Danio rerio Cytochrome c oxidase subunit 7A1, mitochondrial (cox7a1) [Q08CE7]

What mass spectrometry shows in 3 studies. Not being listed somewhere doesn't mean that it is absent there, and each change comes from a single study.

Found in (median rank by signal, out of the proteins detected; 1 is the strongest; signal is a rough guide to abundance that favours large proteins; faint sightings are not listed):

• ventricle  no. 310 of 5000 (1 study)
• atrium  no. 380 of 5300 (1 study)
• heart atrium  no. 240 of 830 (1 study)
• heart ventricle  no. 290 of 440 (1 study)

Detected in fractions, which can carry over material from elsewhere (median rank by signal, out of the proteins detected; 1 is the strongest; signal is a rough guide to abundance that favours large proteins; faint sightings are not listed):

• heart ventricle, decellularized extracellular matrix  no. 110 of 360 (1 study)

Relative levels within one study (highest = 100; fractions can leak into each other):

• fractions of heart ventricle: decellularized extracellular matrix 100, half-decellularized extracellular matrix 61, whole 23

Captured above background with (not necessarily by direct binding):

• fully decellularized vs native whole ventricles — ventricles of adult zebrafish hearts — 4.2× (n=3)
• half-decellularized vs native whole ventricles — ventricles of adult zebrafish hearts — 2.8× (n=3)